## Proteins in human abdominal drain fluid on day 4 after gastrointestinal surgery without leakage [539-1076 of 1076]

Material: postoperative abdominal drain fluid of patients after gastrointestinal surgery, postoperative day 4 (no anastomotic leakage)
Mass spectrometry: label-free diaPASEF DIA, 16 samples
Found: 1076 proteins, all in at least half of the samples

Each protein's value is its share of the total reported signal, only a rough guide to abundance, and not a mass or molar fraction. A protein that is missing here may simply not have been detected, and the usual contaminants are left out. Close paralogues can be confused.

TPM3: 55 ppm, seen in 15 of 16; CAPZA1: 55 ppm; BASP1: 55 ppm; RNH1: 54 ppm; RAB11B: 54 ppm; SPARCL1: 54 ppm; IGF2R: 54 ppm, seen in 11 of 16; MCAM: 54 ppm; SERPINB2: 54 ppm; IGHV4-4: 54 ppm, seen in 9 of 16; UBE2N: 54 ppm; S100A11: 54 ppm, seen in 13 of 16; H3C1/H3-3A/H3-4/…: 53 ppm, seen in 10 of 16; DBH: 53 ppm; CCT4: 53 ppm, seen in 15 of 16; PYCARD: 53 ppm, seen in 14 of 16.
PSMB1: 52 ppm; STIP1: 52 ppm; BST1: 52 ppm; NPC2: 52 ppm; PRG3: 52 ppm, seen in 13 of 16; ST13: 52 ppm, seen in 15 of 16; OLFM4: 52 ppm, seen in 12 of 16; GLIPR2: 52 ppm; HNRNPA1: 51 ppm; NCF2: 51 ppm, seen in 15 of 16; VPS35: 51 ppm, seen in 14 of 16; AOC3: 51 ppm; RNASE4: 51 ppm; CLSTN1: 51 ppm, seen in 15 of 16; COL12A1: 51 ppm, seen in 15 of 16; APEX1: 50 ppm, seen in 13 of 16.
CA3: 50 ppm, seen in 12 of 16; RACK1: 50 ppm, seen in 12 of 16; FABP4: 50 ppm; DDX5/DDX17: 49 ppm, seen in 14 of 16; PSME2: 49 ppm; ALDH1A1: 49 ppm, seen in 15 of 16; RPS15A: 49 ppm, seen in 11 of 16; APEH: 49 ppm, seen in 13 of 16; TUBA4A: 49 ppm, seen in 11 of 16; RPS3: 49 ppm, seen in 14 of 16; IGHV1-24: 48 ppm, seen in 15 of 16; PSMB2: 48 ppm; HTRA1: 48 ppm; LRP1: 48 ppm; ANXA6: 48 ppm; TIMP2: 48 ppm.
SH3BGRL: 47 ppm, seen in 14 of 16; SUMO2: 47 ppm, seen in 15 of 16; PGM1: 47 ppm; BLVRA: 46 ppm, seen in 15 of 16; NID1: 46 ppm; CTSS: 46 ppm, seen in 15 of 16; XRCC5: 46 ppm, seen in 15 of 16; EHD1: 46 ppm, seen in 14 of 16; PA2G4: 46 ppm, seen in 14 of 16; GLO1: 46 ppm, seen in 14 of 16; GOT1: 46 ppm, seen in 14 of 16; FBN1: 45 ppm; KCTD12: 45 ppm; PLIN3: 45 ppm; CDC42: 45 ppm, seen in 15 of 16; CNN2: 45 ppm, seen in 14 of 16.
PCMT1: 45 ppm, seen in 15 of 16; CDH1: 44 ppm; SPP2: 44 ppm; ALDOB: 44 ppm, seen in 12 of 16; YWHAE: 44 ppm, seen in 15 of 16; LAMB1: 44 ppm; NAPRT: 44 ppm, seen in 12 of 16; ARG1: 43 ppm, seen in 15 of 16; RNPEP: 43 ppm, seen in 14 of 16; LAMC1: 43 ppm; STXBP2: 43 ppm, seen in 14 of 16; PSMB6: 43 ppm, seen in 15 of 16; DCN: 43 ppm, seen in 15 of 16; DPP4: 42 ppm, seen in 14 of 16; MMRN2: 42 ppm; ZYX: 42 ppm, seen in 15 of 16.
ALDH9A1: 42 ppm; ADSS2: 42 ppm, seen in 13 of 16; HNRNPA3: 42 ppm, seen in 12 of 16; SPTBN1: 42 ppm, seen in 12 of 16; GANAB: 42 ppm, seen in 15 of 16; GLOD4: 42 ppm, seen in 14 of 16; FBLN5: 41 ppm, seen in 14 of 16; HNRNPD: 41 ppm; ANP32A: 41 ppm, seen in 13 of 16; MAN2B1: 41 ppm, seen in 12 of 16; CCT3: 41 ppm, seen in 14 of 16; CKM: 41 ppm, seen in 11 of 16; ADAMTS13: 41 ppm; PTX3: 41 ppm; S100P: 41 ppm, seen in 11 of 16; CAND1: 41 ppm.
CCT5: 41 ppm, seen in 14 of 16; EEF1G: 41 ppm; HSPB1: 40 ppm; CILP: 40 ppm, seen in 15 of 16; PDCD6IP: 40 ppm; TBCA: 40 ppm, seen in 14 of 16; PTPRC: 40 ppm, seen in 15 of 16; H1-10: 40 ppm; HNRNPK: 40 ppm; RETN: 40 ppm, seen in 11 of 16; PPP1CA/PPP1CB: 40 ppm, seen in 11 of 16; PGLS: 39 ppm, seen in 14 of 16; PSMB8: 39 ppm, seen in 13 of 16; PLEC: 39 ppm, seen in 15 of 16; EIF4A1: 39 ppm; CXCL8: 39 ppm, seen in 11 of 16.
PPP2R1A: 39 ppm, seen in 12 of 16; PADI4: 39 ppm, seen in 12 of 16; PTPA: 39 ppm, seen in 14 of 16; SRPX: 39 ppm, seen in 12 of 16; EEF1D: 39 ppm, seen in 15 of 16; ADD2: 39 ppm, seen in 11 of 16; NPEPPS: 39 ppm; EPB41: 39 ppm, seen in 14 of 16; ATP6V1A: 39 ppm, seen in 14 of 16; ADSL: 39 ppm, seen in 14 of 16; HDGF: 38 ppm, seen in 11 of 16; FABP5: 38 ppm, seen in 15 of 16; LMNB1: 38 ppm; PLA2G7: 38 ppm, seen in 15 of 16; YWHAQ: 38 ppm, seen in 15 of 16; CCL14: 38 ppm.
UBE2V1/UBE2V2: 37 ppm, seen in 9 of 16; GFUS: 37 ppm, seen in 13 of 16; PCBP2: 37 ppm, seen in 14 of 16; CCT2: 36 ppm, seen in 15 of 16; CLEC11A: 36 ppm, seen in 15 of 16; DSG2: 36 ppm; HSPA4: 36 ppm, seen in 15 of 16; VASP: 36 ppm, seen in 15 of 16; PSMB4: 36 ppm, seen in 14 of 16; MXRA5: 36 ppm; AK2: 36 ppm, seen in 12 of 16; LAMP1: 36 ppm, seen in 15 of 16; TGM2: 35 ppm, seen in 12 of 16; ILF3: 35 ppm, seen in 14 of 16; KPNB1: 35 ppm, seen in 13 of 16; KRT8: 35 ppm, seen in 15 of 16.
ADH1B: 35 ppm, seen in 11 of 16; ATIC: 35 ppm, seen in 14 of 16; MAPK14: 35 ppm, seen in 11 of 16; PTPN6: 35 ppm, seen in 14 of 16; ASAH1: 35 ppm, seen in 9 of 16; TXNL1: 35 ppm, seen in 13 of 16; RPS18: 34 ppm, seen in 14 of 16; LAMA4: 34 ppm; CPNE3: 34 ppm, seen in 13 of 16; SNRPD3: 34 ppm, seen in 15 of 16; PSMA5: 34 ppm, seen in 14 of 16; CCT7: 34 ppm, seen in 13 of 16; UBE2L3: 33 ppm, seen in 14 of 16; COL15A1: 33 ppm, seen in 15 of 16; CDC37: 33 ppm, seen in 9 of 16; GNB1: 33 ppm, seen in 12 of 16.
DPP3: 33 ppm, seen in 13 of 16; ALDH16A1: 33 ppm, seen in 10 of 16; PAFAH1B2: 33 ppm, seen in 15 of 16; HPRT1: 33 ppm, seen in 15 of 16; HAGH: 33 ppm, seen in 12 of 16; CHIT1: 33 ppm, seen in 10 of 16; MAPK1: 33 ppm, seen in 11 of 16; SIRPA: 32 ppm, seen in 13 of 16; HMGB3: 32 ppm, seen in 9 of 16; GNPDA1: 32 ppm, seen in 13 of 16; ATP6V1B2: 32 ppm, seen in 13 of 16; ANP32B: 32 ppm, seen in 12 of 16; TXNRD1: 32 ppm, seen in 12 of 16; SERPINB6: 32 ppm; CS: 32 ppm, seen in 14 of 16; GMFG: 32 ppm, seen in 12 of 16.
HLA-A: 32 ppm, seen in 15 of 16; NSF: 31 ppm, seen in 12 of 16; PFKL: 31 ppm, seen in 15 of 16; RAB2A: 31 ppm, seen in 13 of 16; ICAM1: 31 ppm; APRT: 31 ppm, seen in 11 of 16; H2AZ1/H2AZ2: 31 ppm, seen in 11 of 16; TSN: 31 ppm, seen in 12 of 16; TCP1: 31 ppm; ATP5F1B: 31 ppm, seen in 15 of 16; HNRNPL: 30 ppm, seen in 9 of 16; XRCC6: 30 ppm, seen in 15 of 16; SPTAN1: 30 ppm, seen in 12 of 16; GDI1: 30 ppm, seen in 11 of 16; TNFAIP6: 30 ppm, seen in 12 of 16; PSMB9: 30 ppm, seen in 13 of 16.
GRB2: 30 ppm, seen in 15 of 16; SLC3A2: 30 ppm; LMAN2: 30 ppm, seen in 13 of 16; CNDP2: 30 ppm; CTSL: 30 ppm, seen in 13 of 16; BSG: 30 ppm, seen in 14 of 16; COLEC11: 30 ppm, seen in 15 of 16; LAP3: 30 ppm, seen in 15 of 16; THBS2: 30 ppm; DBNL: 29 ppm, seen in 15 of 16; GCLC: 29 ppm, seen in 12 of 16; B4GALT1: 29 ppm, seen in 13 of 16; CORO7: 29 ppm, seen in 12 of 16; PABPC1: 29 ppm, seen in 14 of 16; RARRES2: 29 ppm, seen in 12 of 16; SUB1: 29 ppm, seen in 9 of 16.
ADD1: 29 ppm, seen in 13 of 16; CORO1C: 29 ppm, seen in 14 of 16; USP14: 29 ppm, seen in 14 of 16; LXN: 28 ppm, seen in 12 of 16; NME2: 28 ppm, seen in 13 of 16; RAB8B: 28 ppm, seen in 9 of 16; GLRX: 28 ppm, seen in 14 of 16; RAD23B: 28 ppm, seen in 15 of 16; RPS16: 28 ppm, seen in 15 of 16; CXCL5: 28 ppm, seen in 12 of 16; RPLP0: 28 ppm, seen in 15 of 16; MVP: 28 ppm, seen in 11 of 16; PAK2: 28 ppm, seen in 12 of 16; PSMD2: 28 ppm, seen in 12 of 16; CCT6A: 28 ppm, seen in 11 of 16; TXNDC17: 28 ppm, seen in 14 of 16.
PSMD9: 27 ppm, seen in 10 of 16; FUBP1: 27 ppm, seen in 10 of 16; PSMC2: 27 ppm, seen in 12 of 16; HCLS1: 27 ppm; DDX39A/DDX39B: 27 ppm, seen in 12 of 16; CAB39: 27 ppm, seen in 15 of 16; FTL: 27 ppm, seen in 11 of 16; DCXR: 27 ppm, seen in 11 of 16; ANXA4: 27 ppm, seen in 10 of 16; LAMA2: 27 ppm, seen in 15 of 16; PLBD1: 26 ppm, seen in 12 of 16; PPBP: 26 ppm, seen in 12 of 16; ALOX15: 26 ppm, seen in 8 of 16; IGHV3-20: 26 ppm, seen in 12 of 16; FUCA1: 26 ppm, seen in 11 of 16; RPL12: 26 ppm, seen in 14 of 16.
MDH2: 26 ppm, seen in 12 of 16; TPM4: 26 ppm, seen in 14 of 16; PPP1R7: 26 ppm, seen in 13 of 16; SEPTIN9: 26 ppm, seen in 13 of 16; NHERF1: 26 ppm; TWF2: 26 ppm, seen in 14 of 16; SAR1A: 25 ppm, seen in 11 of 16; WARS1: 25 ppm; BLMH: 25 ppm, seen in 10 of 16; HEBP1: 25 ppm, seen in 13 of 16; RALY: 25 ppm, seen in 10 of 16; HSPE1: 25 ppm, seen in 15 of 16; GBE1: 25 ppm, seen in 10 of 16; ALCAM: 25 ppm; DAG1: 25 ppm; PSMB7: 25 ppm, seen in 9 of 16.
ANXA11: 25 ppm, seen in 11 of 16; AKR1A1: 25 ppm, seen in 12 of 16; HBQ1: 25 ppm, seen in 9 of 16; MYL1: 25 ppm, seen in 14 of 16; CDA: 25 ppm, seen in 14 of 16; ABHD14B: 25 ppm, seen in 14 of 16; PDIA6: 24 ppm, seen in 14 of 16; XPO1: 24 ppm, seen in 10 of 16; CLIC4: 24 ppm, seen in 12 of 16; RPS25: 24 ppm, seen in 8 of 16; PPP3CA: 24 ppm, seen in 8 of 16; RPIA: 24 ppm, seen in 13 of 16; THBS4: 24 ppm, seen in 14 of 16; RPS2: 24 ppm, seen in 12 of 16; FDPS: 24 ppm, seen in 12 of 16; PAFAH1B1: 24 ppm, seen in 14 of 16.
QPCT: 24 ppm, seen in 11 of 16; ILF2: 24 ppm, seen in 14 of 16; PSMA2: 24 ppm; MARCKS: 24 ppm, seen in 14 of 16; SEPTIN7: 23 ppm, seen in 12 of 16; PSMD3: 23 ppm, seen in 13 of 16; SRSF2: 23 ppm, seen in 9 of 16; FBLN2: 23 ppm; FCN1: 23 ppm, seen in 10 of 16; PTPRJ: 23 ppm, seen in 12 of 16; HLA-B: 23 ppm, seen in 12 of 16; PITHD1: 23 ppm, seen in 13 of 16; OLA1: 23 ppm, seen in 9 of 16; APOC2: 23 ppm, seen in 8 of 16; ADK: 23 ppm, seen in 13 of 16; PAFAH1B3: 23 ppm, seen in 13 of 16.
SPP1: 23 ppm, seen in 9 of 16; DDB1: 23 ppm, seen in 11 of 16; GET3: 23 ppm, seen in 14 of 16; SET: 22 ppm, seen in 9 of 16; SFRP4: 22 ppm, seen in 15 of 16; USP5: 22 ppm, seen in 12 of 16; RNASET2: 22 ppm; PDIA4: 22 ppm, seen in 13 of 16; ERP29: 22 ppm, seen in 11 of 16; MRC1: 22 ppm, seen in 15 of 16; PSMC5: 22 ppm, seen in 12 of 16; EWSR1: 22 ppm, seen in 11 of 16; MTHFD1: 22 ppm, seen in 13 of 16; FUS: 22 ppm, seen in 11 of 16; HEXB: 21 ppm, seen in 15 of 16; RARRES1: 21 ppm, seen in 9 of 16.
ERAP1: 21 ppm, seen in 13 of 16; COPB1: 21 ppm, seen in 10 of 16; CST6: 21 ppm, seen in 15 of 16; RPS7: 21 ppm, seen in 15 of 16; RPL15: 21 ppm, seen in 9 of 16; ACSL1: 21 ppm, seen in 11 of 16; HDHD2: 21 ppm, seen in 9 of 16; DMTN: 21 ppm, seen in 10 of 16; TUBAL3: 21 ppm, seen in 9 of 16; ITGB1: 21 ppm, seen in 14 of 16; TXNDC5: 21 ppm, seen in 13 of 16; NONO: 21 ppm, seen in 8 of 16; CYBB: 21 ppm, seen in 12 of 16; SKAP2: 21 ppm, seen in 9 of 16; ASL: 21 ppm, seen in 9 of 16; SFPQ: 21 ppm, seen in 11 of 16.
GIMAP4: 20 ppm, seen in 12 of 16; EIF3B: 20 ppm, seen in 14 of 16; IGF1: 20 ppm, seen in 12 of 16; ACE: 20 ppm, seen in 9 of 16; RAB27A: 20 ppm, seen in 12 of 16; NSFL1C: 20 ppm, seen in 9 of 16; RSU1: 20 ppm, seen in 8 of 16; RAB10: 20 ppm, seen in 11 of 16; NCF4: 19 ppm, seen in 11 of 16; RALA/RALB: 19 ppm, seen in 10 of 16; RHOG: 19 ppm, seen in 13 of 16; RPS14: 19 ppm, seen in 11 of 16; POLQ: 19 ppm, seen in 8 of 16; TPT1: 19 ppm, seen in 13 of 16; ARCN1: 19 ppm, seen in 9 of 16; NCAM1: 19 ppm, seen in 13 of 16.
UBE2I: 19 ppm, seen in 10 of 16; CPPED1: 19 ppm, seen in 10 of 16; FUCA2: 19 ppm, seen in 11 of 16; FBP1: 19 ppm, seen in 14 of 16; SNRPD2: 18 ppm, seen in 9 of 16; PXDN: 18 ppm, seen in 15 of 16; SRSF1: 18 ppm, seen in 10 of 16; KHDRBS1: 18 ppm, seen in 10 of 16; ATP5F1A: 18 ppm, seen in 8 of 16; PSMB3: 18 ppm, seen in 14 of 16; COPA: 18 ppm, seen in 13 of 16; CAST: 18 ppm, seen in 13 of 16; PTBP1: 18 ppm, seen in 10 of 16; FLNC: 18 ppm, seen in 13 of 16; MYH7: 18 ppm, seen in 10 of 16; RAB5C: 18 ppm, seen in 13 of 16.
RPL7A: 17 ppm, seen in 14 of 16; MYL6: 17 ppm, seen in 14 of 16; OSTF1: 17 ppm, seen in 13 of 16; LANCL1: 17 ppm, seen in 9 of 16; CD109: 17 ppm, seen in 13 of 16; RAB14: 17 ppm, seen in 10 of 16; SNRPB/SNRPN: 17 ppm, seen in 11 of 16; RPS28: 17 ppm, seen in 11 of 16; IGHV1-58: 17 ppm, seen in 10 of 16; RAB18: 17 ppm, seen in 8 of 16; CAPZA2: 17 ppm, seen in 13 of 16; NPM1: 17 ppm, seen in 10 of 16; ATP1A1: 17 ppm, seen in 12 of 16; FLOT1: 17 ppm, seen in 9 of 16; B3GNT2: 17 ppm, seen in 12 of 16; RPS9: 16 ppm, seen in 9 of 16.
PRKAR1A: 16 ppm, seen in 11 of 16; ADAMTSL4: 16 ppm, seen in 9 of 16; HNRNPM: 16 ppm, seen in 10 of 16; TUBA4B: 16 ppm, seen in 10 of 16; WBP2: 16 ppm, seen in 9 of 16; GLUL: 16 ppm, seen in 9 of 16; RPL10A: 16 ppm, seen in 11 of 16; DYNC1H1: 16 ppm, seen in 11 of 16; ANXA7: 16 ppm, seen in 10 of 16; EIF3CL/EIF3C: 16 ppm, seen in 13 of 16; RPL4: 15 ppm, seen in 11 of 16; CD47: 15 ppm, seen in 9 of 16; RBMX: 15 ppm, seen in 10 of 16; TPP2: 15 ppm, seen in 9 of 16; PTPRG: 15 ppm, seen in 11 of 16; APOBR: 15 ppm, seen in 9 of 16.
RAB1B: 15 ppm, seen in 12 of 16; MPP1: 15 ppm, seen in 12 of 16; CANX: 15 ppm, seen in 10 of 16; CEACAM8: 15 ppm, seen in 12 of 16; PLEK: 15 ppm, seen in 8 of 16; GCLM: 15 ppm, seen in 14 of 16; FSCN1: 15 ppm, seen in 14 of 16; RPL22: 15 ppm, seen in 10 of 16; MYO1F: 15 ppm, seen in 11 of 16; STX7: 15 ppm, seen in 9 of 16; MPST: 15 ppm, seen in 9 of 16; IGKV1D-13/IGKV1-13: 14 ppm, seen in 8 of 16; PSMD11: 14 ppm, seen in 12 of 16; CYFIP2: 14 ppm, seen in 11 of 16; PRPS2/PRPS1: 14 ppm, seen in 8 of 16; EEF1B2: 14 ppm, seen in 8 of 16.
CTSH: 14 ppm, seen in 11 of 16; CYCS: 14 ppm, seen in 9 of 16; MAPRE1: 14 ppm, seen in 14 of 16; PRCP: 14 ppm, seen in 9 of 16; AKR7A2: 14 ppm, seen in 12 of 16; HMBS: 14 ppm, seen in 11 of 16; ALDOC: 14 ppm, seen in 9 of 16; ATP6V1G1: 14 ppm, seen in 8 of 16; CMPK1: 14 ppm, seen in 10 of 16; PSAP: 14 ppm, seen in 8 of 16; F7: 14 ppm, seen in 11 of 16; GRHPR: 14 ppm, seen in 9 of 16; AP2M1: 14 ppm, seen in 8 of 16; PDCD6: 14 ppm, seen in 12 of 16; PRPS1: 14 ppm, seen in 12 of 16; HP1BP3: 14 ppm, seen in 10 of 16.
PSMD5: 13 ppm, seen in 9 of 16; SSC5D: 13 ppm, seen in 10 of 16; H2BC26: 13 ppm, seen in 8 of 16; GMPPB: 13 ppm, seen in 10 of 16; APOF: 13 ppm, seen in 11 of 16; FLII: 13 ppm, seen in 10 of 16; HARS1: 13 ppm, seen in 8 of 16; PFDN2: 13 ppm, seen in 12 of 16; FASN: 13 ppm, seen in 11 of 16; CYB5R3: 13 ppm, seen in 8 of 16; DIAPH1: 13 ppm, seen in 9 of 16; ACAT2: 13 ppm, seen in 10 of 16; PSMC3: 13 ppm, seen in 10 of 16; PSMB5: 13 ppm, seen in 10 of 16; PAICS: 13 ppm, seen in 10 of 16; MYADM: 13 ppm, seen in 10 of 16.
EIF3A: 13 ppm, seen in 10 of 16; PLS1: 13 ppm, seen in 10 of 16; DNM2: 13 ppm, seen in 11 of 16; CES1: 13 ppm, seen in 10 of 16; TAGLN: 12 ppm, seen in 11 of 16; HLA-DRA: 12 ppm, seen in 10 of 16; COPB2: 12 ppm, seen in 9 of 16; ETF1: 12 ppm, seen in 12 of 16; ICAM3: 12 ppm, seen in 8 of 16; STMN1: 12 ppm, seen in 11 of 16; TMOD3: 12 ppm, seen in 8 of 16; RPL18: 12 ppm, seen in 10 of 16; ADH5: 12 ppm, seen in 10 of 16; TMPO: 12 ppm, seen in 8 of 16; LSP1: 12 ppm, seen in 11 of 16; ARHGEF1: 12 ppm, seen in 10 of 16.
APBB1IP: 12 ppm, seen in 10 of 16; H1-0: 12 ppm, seen in 12 of 16; QDPR: 12 ppm, seen in 8 of 16; DARS1: 12 ppm, seen in 9 of 16; RPL30: 12 ppm, seen in 11 of 16; RAB8A: 12 ppm, seen in 9 of 16; AMY2A/AMY2B: 11 ppm, seen in 13 of 16; VPS26A: 11 ppm, seen in 8 of 16; OXSR1: 11 ppm, seen in 9 of 16; COL14A1: 11 ppm, seen in 8 of 16; FBXO7: 11 ppm, seen in 8 of 16; RAB3D: 11 ppm, seen in 8 of 16; RCC2: 11 ppm, seen in 10 of 16; ATG3: 11 ppm, seen in 11 of 16; NIF3L1: 11 ppm, seen in 10 of 16; DYNLL1/DYNLL2: 11 ppm, seen in 12 of 16.
RPS20: 11 ppm, seen in 10 of 16; USO1: 11 ppm, seen in 9 of 16; MARCO: 11 ppm, seen in 14 of 16; GNAI3: 11 ppm, seen in 9 of 16; TKFC: 11 ppm, seen in 12 of 16; NIBAN1: 11 ppm, seen in 8 of 16; NANS: 11 ppm, seen in 12 of 16; GNB2: 10 ppm, seen in 8 of 16; RUVBL1: 10 ppm, seen in 9 of 16; PRDX3: 10 ppm, seen in 9 of 16; HMOX1: 10 ppm, seen in 9 of 16; FMNL1: 10 ppm, seen in 9 of 16; PDXK: 10 ppm, seen in 8 of 16; PSMD1: 10 ppm, seen in 11 of 16; TES: 10 ppm, seen in 8 of 16; RANBP1: 9.9 ppm, seen in 9 of 16.
SNX2: 9.7 ppm, seen in 10 of 16; DHX9: 9.7 ppm, seen in 8 of 16; EIF2S1: 9.7 ppm, seen in 9 of 16; GPX4: 9.5 ppm, seen in 8 of 16; NUDT5: 9.3 ppm, seen in 12 of 16; DOCK2: 9.3 ppm, seen in 8 of 16; KCNAB2: 9.3 ppm, seen in 11 of 16; PSMC6: 9.2 ppm, seen in 9 of 16; PPP2CA: 9 ppm, seen in 8 of 16; RP2: 8.9 ppm, seen in 8 of 16; MFAP4: 8.9 ppm, seen in 9 of 16; SARS1: 8.9 ppm, seen in 10 of 16; HNRNPH1/HNRNPH2: 8.8 ppm, seen in 11 of 16; RAB1A: 8.8 ppm, seen in 10 of 16; PYGB: 8.8 ppm, seen in 9 of 16; RPS4X: 8.8 ppm, seen in 10 of 16.
RPS12: 8.8 ppm, seen in 8 of 16; CSK: 8.7 ppm, seen in 9 of 16; FEN1: 8.7 ppm, seen in 8 of 16; NACA: 8.4 ppm, seen in 11 of 16; YARS1: 8.3 ppm, seen in 8 of 16; RPS11: 8.3 ppm, seen in 9 of 16; SULT1A1: 8.1 ppm, seen in 8 of 16; SORD: 8.1 ppm, seen in 9 of 16; SFRP2: 8.1 ppm, seen in 9 of 16; ADGRE5: 8 ppm, seen in 10 of 16; DNPEP: 8 ppm, seen in 8 of 16; PSMD14: 7.9 ppm, seen in 9 of 16; RPL13: 7.7 ppm, seen in 9 of 16; SSB: 7.5 ppm, seen in 9 of 16; STAT5A/STAT5B: 7.5 ppm, seen in 8 of 16; RPS8: 7.5 ppm, seen in 8 of 16.
MAT2A: 7.3 ppm, seen in 8 of 16; EIF4A2: 7.2 ppm, seen in 8 of 16; PHGDH: 7.2 ppm, seen in 9 of 16; CORO1B: 7.2 ppm, seen in 10 of 16; CBR3/CBR1: 7.2 ppm, seen in 11 of 16; UBE2K: 7.1 ppm, seen in 9 of 16; CNTN1: 7.1 ppm, seen in 9 of 16; PRKDC: 7 ppm, seen in 8 of 16; HNRNPF: 6.7 ppm, seen in 9 of 16; RPSA: 6.5 ppm, seen in 10 of 16; HYOU1: 6.4 ppm, seen in 9 of 16; CPQ: 6.3 ppm, seen in 8 of 16; MOB1B/MOB1A: 6.3 ppm, seen in 8 of 16; DPYD: 6.1 ppm, seen in 8 of 16; NIT2: 6 ppm, seen in 8 of 16; IDH2: 5.8 ppm, seen in 8 of 16.
COPS5: 5.5 ppm, seen in 8 of 16; FN3KRP: 5.3 ppm, seen in 8 of 16; RAB5B: 5.2 ppm, seen in 10 of 16; XPNPEP1: 5.1 ppm, seen in 8 of 16; IGHE: 4.9 ppm, seen in 8 of 16; SYK: 4.7 ppm, seen in 8 of 16; QARS1: 4.5 ppm, seen in 9 of 16; ACO1: 4.5 ppm, seen in 9 of 16; SDCBP: 4.1 ppm, seen in 8 of 16; NAPA: 3.9 ppm, seen in 8 of 16.